## Bos taurus Glycogen phosphorylase, muscle form (PYGM) [P79334]

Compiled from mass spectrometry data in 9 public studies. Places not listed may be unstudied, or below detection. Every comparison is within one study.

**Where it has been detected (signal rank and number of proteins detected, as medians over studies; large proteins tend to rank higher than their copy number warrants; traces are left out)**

* longissimus thoracis muscle [#6 of 600 (1 study)]
* skeletal muscle [#16 of 580 (2 studies, 8 to 23)]
* cerebral cortex [#100 of 1200 (1 study)]
* arcuate nucleus [#300 of 4300 (1 study)]
* foodcrust [#87 of 230 (1 study)]
* kidney [#3300 of 5200 (1 study)]

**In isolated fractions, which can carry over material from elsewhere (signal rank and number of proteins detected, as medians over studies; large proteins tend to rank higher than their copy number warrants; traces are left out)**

* bone, hydroxylamine extract [#100 of 410 (1 study)]

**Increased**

* conventional differentiation medium vs undifferentiated myoblasts in myoblast medium, in primary bovine myoblast lines derived from skeletal muscle and expanded in culture: 1.7× (n=2)